**Zea mays Uncharacterized protein (ZEAMMB73_Zm00001d034705) [B4FS10]**

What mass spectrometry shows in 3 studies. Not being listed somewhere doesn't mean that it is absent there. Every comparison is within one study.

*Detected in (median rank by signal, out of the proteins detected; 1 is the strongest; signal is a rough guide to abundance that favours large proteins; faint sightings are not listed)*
* leaf (Zea mays with Bipolaris maydis)  rank 47 of 680 (1 study)
* leaf  rank 670 of 1700 (1 study)

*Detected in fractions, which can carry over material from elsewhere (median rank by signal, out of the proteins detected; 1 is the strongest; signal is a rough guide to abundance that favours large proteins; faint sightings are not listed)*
* leaf, depleted of abundant proteins  rank 120 of 2100 (1 study)

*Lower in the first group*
* water stress vs well-watered, in leaves of drought-sensitive popcorn inbred line L61 (Zea mays var. everta): 4.8x (n=3)
* drought (10 days) vs well-watered, in inbred B73, in RuBisCO-depleted leaf extracts of maize inbred B73: 2.3x (n=3)